# Xenopus tropicalis pcbp3 (Novel protein similar to poly(RC) binding protein 2)

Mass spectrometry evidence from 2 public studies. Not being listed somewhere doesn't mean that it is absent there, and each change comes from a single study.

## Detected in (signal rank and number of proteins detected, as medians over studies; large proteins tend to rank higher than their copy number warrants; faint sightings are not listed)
embryo	#400 of 1900 (1 study)
toe tip with claw	#470 of 2100 (1 study)
toe tip	#520 of 2300 (1 study)
back skin	#600 of 2100 (1 study)